Title: PP_3785 – Uncharacterized protein in Pseudomonas putida [Q88GD9]

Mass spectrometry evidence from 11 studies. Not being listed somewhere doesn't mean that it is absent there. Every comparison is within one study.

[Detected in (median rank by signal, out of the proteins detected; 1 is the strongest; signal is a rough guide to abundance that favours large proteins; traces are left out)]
- cultured cells: rank 420 of 2000 (9 studies, middle half 260 to 510)

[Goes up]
- Pseudomonas putida KT2440 CRISPRi strains engineered for isoprenol production; CRISPRi PP_0751+PP_0815+PP_4189 vs control strain: quantified only in 0751+0815+4189 (n=3)
- Pseudomonas putida KT2440 CRISPRi strains engineered for isoprenol production; CRISPRi PP_0812+PP_0815+PP_4189 vs control strain: quantified only in 0812+0815+4189 (n=3)
- Pseudomonas putida KT2440 CRISPRi strains engineered for isoprenol production; CRISPRi PP_0814+PP_0815+PP_1506 vs control strain: quantified only in 0814+0815+1506 (n=3)

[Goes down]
- engineered Pseudomonas putida KT2440 strain grown in M9 minimal medium; L-malate added to D-alanine vs D-alanine alone: 35-fold (n=3)
- Pseudomonas putida KT2440 wild-type strain cultures; acetate vs glucose as carbon source: 6-fold (n=3)
- cells of engineered Pseudomonas putida KT2440 strains; evolved strain LSM1 vs parental strain JE3692, both in glucose minimal medium: 37-fold (n=4)
- Pseudomonas putida KT2440 wild-type cells carrying plasmid pTE518; 0.5 g/L isoprenol vs glucose: 1.7-fold (n=2)
- Pseudomonas putida KT2440 wild-type cells carrying plasmid pTE518; 1 g/L isoprenol vs glucose: 1.9-fold (n=2)
- Pseudomonas putida KT2440 engineered strain 2595; 24 h vs 8 h in deepwell plates: 1.7-fold (n=3)
- Pseudomonas putida KT2440 engineered strain 2595; 48 h vs 8 h in deepwell plates: 1.7-fold (n=3); this study has 2 more such comparisons
- rhamnolipid-producing Pseudomonas putida JAG1 (KT2440 derivative) cells grown in M9 mineral medium; acetate vs glucose as sole carbon source: 290-fold (n=5)
- genome-reduced Pseudomonas putida KT2440 SEM1.4 cells grown on acetate minimal medium; acetate-evolved clone vs parental strain, both grown in 100 mM acetate: quantified only in Parental (n=4)
- genome-reduced Pseudomonas putida KT2440 SEM1.4 cells grown on acetate minimal medium; gacA E197K and fabB L77P double mutant vs parental strain, both grown in 100 mM acetate: quantified only in Parental (n=4)